xks1, Xylulose kinase in Schizosaccharomyces pombe [Q9C0U6]

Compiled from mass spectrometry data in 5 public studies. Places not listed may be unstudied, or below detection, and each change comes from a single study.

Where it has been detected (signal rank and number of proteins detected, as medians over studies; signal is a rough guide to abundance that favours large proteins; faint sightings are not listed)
* cultured cells | no. 640 of 2400 (3 studies, 590 to 900)

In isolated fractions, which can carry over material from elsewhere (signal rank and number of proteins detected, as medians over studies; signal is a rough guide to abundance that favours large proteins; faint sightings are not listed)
* cultured cells, culture medium | no. 270 of 2800 (1 study)

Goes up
* thiamine (3 h, slp1 repression) vs no thiamine (3 h) — fission yeast p41-nmt1:slp1 cells grown in EMM — 1.6× (n=4)
* phosphate-free medium for 4 h vs before starvation — Schizosaccharomyces pombe whole-cell lysates — 1.4×
* phosphate-free medium for 8 h vs before starvation — Schizosaccharomyces pombe whole-cell lysates — 2.2×
* phosphate-free medium for 12 h vs before starvation — Schizosaccharomyces pombe whole-cell lysates — 2.5×
* phosphate-free medium for 24 h vs before starvation — Schizosaccharomyces pombe whole-cell lysates — 3×

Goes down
* phosphate starvation for 12 h vs phosphate-replete medium — culture medium of Schizosaccharomyces pombe cells grown in defined synthetic medium for 12 h — 1.5× (n=3)